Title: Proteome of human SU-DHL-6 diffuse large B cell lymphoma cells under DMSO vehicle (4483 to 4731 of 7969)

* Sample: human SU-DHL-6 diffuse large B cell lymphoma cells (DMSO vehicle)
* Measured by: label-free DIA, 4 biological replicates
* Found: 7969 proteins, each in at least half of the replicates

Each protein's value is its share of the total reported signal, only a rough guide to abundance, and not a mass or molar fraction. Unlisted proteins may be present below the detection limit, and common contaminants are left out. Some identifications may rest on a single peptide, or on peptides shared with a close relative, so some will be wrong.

DNA-directed RNA polymerase II subunit RPB11-a (POLR2J/POLR2J3/POLR2J2): 12 ppm; Ubiquitin conjugation factor E4 B (UBE4B): 12 ppm; Guanosine-3',5'-bis(diphosphate) 3'-pyrophosphohydrolase MESH1 (HDDC3): 12 ppm; Zinc finger protein 771 (ZNF771): 12 ppm; SURP and G-patch domain-containing protein 1 (SUGP1): 12 ppm; Microtubule-associated serine/threonine-protein kinase 3 (MAST3): 12 ppm; Protein cholesin (CHLSN): 12 ppm; E3 ubiquitin-protein ligase Hakai (CBLL1): 12 ppm; Dual specificity protein phosphatase 12 (DUSP12): 12 ppm; Zinc finger protein 385A (ZNF385A): 12 ppm; Histone acetyltransferase KAT6A (KAT6A/KAT6B): 12 ppm; Bromodomain-containing protein 8 (BRD8): 12 ppm; GATOR1 complex protein NPRL2 (NPRL2): 12 ppm; Methyl-CpG-binding domain protein 4 (MBD4): 12 ppm; Glutamine and serine-rich protein 1 (QSER1): 12 ppm; GATOR2 complex protein MIOS (MIOS): 12 ppm; High affinity copper uptake protein 1 (SLC31A1): 12 ppm; PHD finger protein 14 (PHF14): 12 ppm; Conserved oligomeric Golgi complex subunit 8 (COG8): 12 ppm; DNA ligase 4 (LIG4): 12 ppm; Pseudouridylate synthase PUS7L (PUS7L): 12 ppm; Mid1-interacting protein 1 (MID1IP1): 12 ppm; Sperm-associated antigen 7 (SPAG7): 12 ppm; Non-structural maintenance of chromosomes element 4 homolog A (NSMCE4A): 12 ppm; RAB11-binding protein RELCH (RELCH): 12 ppm; Mitochondrial import inner membrane translocase subunit Tim23 (TIMM23): 12 ppm.
GA-binding protein subunit beta-1 (GABPB1): 12 ppm; Leucine zipper protein 1 (LUZP1): 12 ppm; Menin (MEN1): 12 ppm; Transcription intermediary factor 1-alpha (TRIM24): 12 ppm; E3 ubiquitin-protein ligase RNF31 (RNF31): 12 ppm; Glycolipid transfer protein (GLTP): 12 ppm; Transmembrane protein 131-like (TMEM131L): 12 ppm; PHD and RING finger domain-containing protein 1 (PHRF1): 12 ppm; RNA-binding protein 12B (RBM12B): 12 ppm; Huntingtin-interacting protein 1 (HIP1): 12 ppm; N-alpha-acetyltransferase 35, NatC auxiliary subunit (NAA35): 12 ppm; Nuclear transcription factor Y subunit alpha (NFYA): 12 ppm; Dolichyldiphosphatase 1 (DOLPP1): 12 ppm; Sister chromatid cohesion protein DCC1 (DSCC1): 12 ppm; DNA polymerase eta (POLH): 12 ppm; Lysosomal thioesterase PPT2 (PPT2): 12 ppm; Trimeric intracellular cation channel type B (TMEM38B): 12 ppm; Anaphase-promoting complex subunit 10 (ANAPC10): 12 ppm; Abnormal spindle-like microcephaly-associated protein (ASPM): 12 ppm; Leucine-rich repeat flightless-interacting protein 2 (LRRFIP2): 12 ppm; Poly(rC)-binding protein 4 (PCBP4): 12 ppm; Syntaxin-binding protein 1 (STXBP1): 12 ppm; Cell division cycle protein 27 homolog (CDC27): 12 ppm; Thioredoxin reductase-like selenoprotein T (SELENOT): 12 ppm; DnaJ homolog subfamily B member 4 (DNAJB4): 12 ppm; Integrator complex subunit 10 (INTS10): 12 ppm.
Zinc finger protein 148 (ZNF148): 12 ppm; Peroxisomal acyl-coenzyme A oxidase 1 (ACOX1): 12 ppm; Serine/threonine-protein kinase Nek1 (NEK1): 12 ppm; Iron-sulfur cluster assembly enzyme ISCU (ISCU): 12 ppm; Vacuolar protein sorting-associated protein 28 homolog (VPS28): 12 ppm; EF-hand calcium-binding domain-containing protein 4B (CRACR2A): 12 ppm; Chromosome transmission fidelity protein 8 homolog (CHTF8): 12 ppm; Complex I assembly factor TMEM126B, mitochondrial (TMEM126B): 12 ppm; Probable ATP-dependent RNA helicase DHX35 (DHX35): 12 ppm; SWI/SNF-related matrix-associated actin-dependent regulator of chromatin subfamily A-like protein 1 (SMARCAL1): 12 ppm; NK-tumor recognition protein (NKTR): 12 ppm; 3'-5' RNA helicase YTHDC2 (YTHDC2): 12 ppm; Migration and invasion enhancer 1 (MIEN1): 12 ppm; Alpha-globin transcription factor CP2 (TFCP2/UBP1): 12 ppm; NAD-dependent protein deacetylase sirtuin-2 (SIRT2): 12 ppm; B-cell lymphoma/leukemia 10 (BCL10): 12 ppm; Phospholysine phosphohistidine inorganic pyrophosphate phosphatase (LHPP): 12 ppm; Negative elongation factor E (NELFE): 12 ppm; Son of sevenless homolog 1 (SOS1): 12 ppm; Merlin (NF2): 12 ppm; Protein ENL (MLLT1): 12 ppm; SNARE-associated protein Snapin (SNAPIN): 12 ppm; E3 SUMO-protein ligase NSE2 (NSMCE2): 12 ppm; Pleckstrin homology domain-containing family B member 2 (PLEKHB2): 12 ppm; Low density lipoprotein receptor adapter protein 1 (LDLRAP1): 12 ppm; Mitochondrial peptide methionine sulfoxide reductase (MSRA): 12 ppm.
Ras GTPase-activating-like protein IQGAP2 (IQGAP2): 12 ppm; MRG/MORF4L-binding protein (MRGBP): 12 ppm; BEN domain-containing protein 3 (BEND3): 12 ppm; Cytochrome c oxidase subunit 7A2, mitochondrial (COX7A2): 12 ppm; Membrane-associated tyrosine- and threonine-specific cdc2-inhibitory kinase (PKMYT1): 12 ppm; Surfeit locus protein 1 (SURF1): 12 ppm; Cdc42-interacting protein 4 (TRIP10): 12 ppm; BRCA1-associated protein (BRAP): 12 ppm; Calsyntenin-3 (CLSTN3): 12 ppm; LETM1 domain-containing protein 1 (LETMD1): 12 ppm; Serine racemase (SRR): 12 ppm; Glutamyl-tRNA(Gln) amidotransferase subunit C, mitochondrial (GATC): 12 ppm; Calpain-7 (CAPN7): 12 ppm; Myocyte-specific enhancer factor 2A (MEF2A): 12 ppm; Protein Spindly (SPDL1): 12 ppm; Vesicle transport protein USE1 (USE1): 12 ppm; Lysozyme C (LYZ): 12 ppm; INO80 complex subunit E (INO80E): 12 ppm; Diphthine methyl ester synthase (DPH5): 12 ppm; Bax inhibitor 1 (TMBIM6): 12 ppm; Ribonuclease P protein subunit p20 (POP7): 12 ppm; Dynactin subunit 3 (DCTN3): 12 ppm; Centrosomal protein of 152 kDa (CEP152): 12 ppm; DnaJ homolog subfamily B member 6 (DNAJB6): 12 ppm; Glutaredoxin-related protein 5, mitochondrial (GLRX5): 12 ppm; Zinc finger CCHC-type and RNA-binding motif-containing protein 1 (ZCRB1): 12 ppm.
Kinetochore-associated protein NSL1 homolog (NSL1): 12 ppm; NADH dehydrogenase [ubiquinone] 1 alpha subcomplex subunit 3 (NDUFA3): 12 ppm; Phospholipid scramblase 3 (PLSCR3): 12 ppm; Mediator of RNA polymerase II transcription subunit 30 (MED30): 12 ppm; NF-kappa-B inhibitor alpha (NFKBIA): 12 ppm; Homologous-pairing protein 2 homolog (PSMC3IP): 12 ppm; 3-phosphoinositide-dependent protein kinase 1 (PDPK1/PDPK2P): 12 ppm; Lysosome membrane protein 2 (SCARB2): 12 ppm; Zinc transporter ZIP1 (SLC39A1): 12 ppm; Aldo-keto reductase family 1 member B10 (AKR1B10/AKR1B15): 12 ppm; Protein rogdi homolog (ROGDI): 12 ppm; CKLF-like MARVEL transmembrane domain-containing protein 6 (CMTM6): 12 ppm; Elongation factor-like GTPase 1 (EFL1): 12 ppm; Putative peptidyl-tRNA hydrolase PTRHD1 (PTRHD1): 12 ppm; Rap guanine nucleotide exchange factor 6 (RAPGEF6): 12 ppm; Mitotic deacetylase-associated SANT domain protein (MIDEAS): 12 ppm; Neutral amino acid transporter A (SLC1A4): 12 ppm; Transmembrane emp24 domain-containing protein 1 (TMED1): 12 ppm; DnaJ homolog subfamily B member 2 (DNAJB2): 12 ppm; E3 ubiquitin-protein ligase TRIM65 (TRIM65): 12 ppm; MORF4 family-associated protein 1 (MRFAP1): 11 ppm; Rho GTPase-activating protein 18 (ARHGAP18): 11 ppm; E3 ubiquitin-protein ligase UHRF2 (UHRF2): 11 ppm; Transcription elongation factor A protein-like 1 (TCEAL1): 11 ppm; Terminal nucleotidyltransferase 4B (TENT4B): 11 ppm; Protein capicua homolog (CIC): 11 ppm.
Phosphatidylserine decarboxylase proenzyme, mitochondrial (PISD): 11 ppm; AT-rich interactive domain-containing protein 4A (ARID4A): 11 ppm; Cyclin-dependent kinase inhibitor 1 (CDKN1A): 11 ppm; Protein mono-ADP-ribosyltransferase PARP16 (PARP16): 11 ppm; GPI ethanolamine phosphate transferase 2, catalytic subunit (PIGG): 11 ppm; Mucosa-associated lymphoid tissue lymphoma translocation protein 1 (MALT1): 11 ppm; Protein TASOR 2 (TASOR2): 11 ppm; Heat shock factor protein 1 (HSF1/HSF2): 11 ppm; DNA-directed RNA polymerase II subunit GRINL1A (POLR2M): 11 ppm; Coilin (COIL): 11 ppm; AT-rich interactive domain-containing protein 4B (ARID4B): 11 ppm; Anaphase-promoting complex subunit 2 (ANAPC2): 11 ppm; Constitutive coactivator of peroxisome proliferator-activated receptor gamma (FAM120B): 11 ppm; WD repeat-containing protein 89 (WDR89): 11 ppm; ADP-ribosylation factor-binding protein GGA3 (GGA3): 11 ppm; Cytosolic iron-sulfur assembly component 2B (CIAO2B): 11 ppm; Serine/threonine-protein phosphatase 2A 56 kDa regulatory subunit epsilon isoform (PPP2R5E): 11 ppm; Dynein axonemal assembly factor 5 (DNAAF5): 11 ppm; Nuclear body protein SP140-like protein (SP140L/SP100): 11 ppm; Protein regulator of cytokinesis 1 (PRC1): 11 ppm; LanC-like protein 2 (LANCL2): 11 ppm; Protein mono-ADP-ribosyltransferase PARP12 (PARP12): 11 ppm; Small ribosomal subunit protein mS37 (CHCHD1): 11 ppm; Arf-GAP with coiled-coil, ANK repeat and PH domain-containing protein 3 (ACAP3): 11 ppm; Guanylate-binding protein 4 (GBP4): 11 ppm; Histone-lysine N-methyltransferase SETD1A (SETD1A): 11 ppm.
DNA (cytosine-5)-methyltransferase 3A (DNMT3A): 11 ppm; Putative RNA-binding protein 15B (RBM15B): 11 ppm; Transmembrane protein 177 (TMEM177): 11 ppm; Probable ATP-dependent RNA helicase DHX40 (DHX40): 11 ppm; Spermatogenesis-defective protein 39 homolog (VIPAS39): 11 ppm; 4-aminobutyrate aminotransferase, mitochondrial (ABAT): 11 ppm; MIF4G domain-containing protein (MIF4GD): 11 ppm; Striatin-4 (STRN4): 11 ppm; TERF1-interacting nuclear factor 2 (TINF2): 11 ppm; SUN domain-containing protein 1 (SUN1): 11 ppm; Reticulon-2 (RTN2): 11 ppm; Serine/threonine-protein phosphatase 2B catalytic subunit beta isoform (PPP3CB): 11 ppm; H(+)/Cl(-) exchange transporter 3 (CLCN3): 11 ppm; Centromere-associated protein E (CENPE): 11 ppm; Cyclin-dependent kinase 8 (CDK8/CDK19): 11 ppm; Protein FAM91A1 (FAM91A1): 11 ppm; Pannexin-1 (PANX1): 11 ppm; Zinc finger protein-like 1 (ZFPL1): 11 ppm; Autophagy-related protein 2 homolog A (ATG2A): 11 ppm; Glycosyltransferase 8 domain-containing protein 1 (GLT8D1): 11 ppm; Suppressor of fused homolog (SUFU): 11 ppm; CD320 antigen (CD320): 11 ppm; Spindle and kinetochore-associated protein 3 (SKA3): 11 ppm; Cyclin-dependent kinases regulatory subunit 2 (CKS2): 11 ppm; Cyclin-dependent kinase 7 (CDK7): 11 ppm; Cytochrome c oxidase subunit 7B, mitochondrial (COX7B): 11 ppm.
Cysteine protease ATG4B (ATG4B): 11 ppm; Bcl-2-like protein 1 (BCL2L1): 11 ppm; Acid ceramidase (ASAH1): 11 ppm; Endoplasmic reticulum lectin 1 (ERLEC1): 11 ppm; Transcription factor E2F4 (E2F4): 11 ppm; Man(5)GlcNAc(2)-PP-dolichol translocation protein RFT1 (RFT1): 11 ppm; Protocadherin gamma-C3 (PCDHGC3): 11 ppm; Ribonuclease P protein subunit p38 (RPP38): 11 ppm; Transmembrane protein 35B (TMEM35B): 11 ppm; Trimethylguanosine synthase (TGS1): 11 ppm; Glutathione S-transferase 3, mitochondrial (MGST3): 11 ppm; Condensin-2 complex subunit H2 (NCAPH2): 11 ppm; CDK5 regulatory subunit-associated protein 2 (CDK5RAP2): 11 ppm; Rho GTPase-activating protein 23 (ARHGAP23): 11 ppm; Ubiquinone biosynthesis monooxygenase COQ6, mitochondrial (COQ6): 11 ppm; Transforming acidic coiled-coil-containing protein 1 (TACC1): 11 ppm; Mitotic spindle assembly checkpoint protein MAD2B (MAD2L2): 11 ppm; Integrin alpha-5 (ITGA5): 11 ppm; Toll-like receptor 9 (TLR9): 11 ppm; Polypyrimidine tract-binding protein 2 (PTBP2): 11 ppm; Rab9 effector protein with kelch motifs (RABEPK): 11 ppm; Derlin-2 (DERL2/DERL3): 11 ppm; Mediator of RNA polymerase II transcription subunit 14 (MED14): 11 ppm; C-type lectin domain family 11 member A (CLEC11A): 11 ppm; General transcription and DNA repair factor IIH helicase subunit XPD (ERCC2): 11 ppm; Histone-lysine N-methyltransferase SETDB2 (SETDB2): 11 ppm.
Vacuolar protein sorting-associated protein 8 homolog (VPS8): 11 ppm; rRNA-processing protein FCF1 homolog (FCF1): 11 ppm; Protein-tyrosine sulfotransferase 1 (TPST1/TPST2): 11 ppm; DNA-binding protein RFX5 (RFX5): 11 ppm; Guanidinoacetate N-methyltransferase (GAMT): 11 ppm; Lysine-rich nucleolar protein 1 (KNOP1): 11 ppm; Ras-related protein Rab-33B (RAB33B): 11 ppm; Prenylcysteine oxidase 1-like (PCYOX1L): 11 ppm; NFX1-type zinc finger-containing protein 1 (ZNFX1): 11 ppm; Zinc finger CCCH domain-containing protein 7B (ZC3H7B): 11 ppm; WD repeat and FYVE domain-containing protein 1 (WDFY1): 11 ppm; Mediator of RNA polymerase II transcription subunit 16 (MED16): 11 ppm; Myocyte-specific enhancer factor 2C (MEF2C): 11 ppm; Sodium- and chloride-dependent taurine transporter (SLC6A6): 11 ppm; G protein-regulated inducer of neurite outgrowth 1 (GPRIN1): 11 ppm; RNA-binding motif, single-stranded-interacting protein 1 (RBMS1/RBMS2): 11 ppm; Sorting nexin-8 (SNX8): 11 ppm; Quinone oxidoreductase PIG3 (TP53I3): 11 ppm; Target of rapamycin complex subunit LST8 (MLST8): 11 ppm; Platelet-activating factor acetylhydrolase (PLA2G7): 11 ppm; Uncharacterized protein C1orf122 (C1orf122): 11 ppm; Ran-binding protein 6 (RANBP6): 11 ppm; Mitogen-activated protein kinase kinase kinase 3 (MAP3K3): 11 ppm; Calcium uptake protein 2, mitochondrial (MICU2): 11 ppm; AF4/FMR2 family member 3 (AFF3): 11 ppm; Lysine-specific demethylase PHF2 (PHF2/PHF8): 11 ppm.
Acyl-coenzyme A thioesterase 8 (ACOT8): 11 ppm; Histone-lysine N-methyltransferase SMYD3 (SMYD3): 11 ppm; INO80 complex subunit B (INO80B): 11 ppm; Optic atrophy 3 protein (OPA3): 11 ppm; Acyl-CoA-binding domain-containing protein 6 (ACBD6): 11 ppm; Helicase SRCAP (SRCAP): 11 ppm; Inactive phospholipase C-like protein 2 (PLCL2): 11 ppm; Transmembrane 9 superfamily member 1 (TM9SF1): 11 ppm; Protein FAM210A (FAM210A): 11 ppm; 1-phosphatidylinositol 4,5-bisphosphate phosphodiesterase beta-1 (PLCB1): 11 ppm; Signal-induced proliferation-associated protein 1 (SIPA1): 11 ppm; c-Myc-binding protein (MYCBP): 11 ppm; Transcriptional adapter 3 (TADA3): 11 ppm; DnaJ homolog subfamily C member 17 (DNAJC17): 11 ppm; DNA-binding protein SATB2 (SATB2): 11 ppm.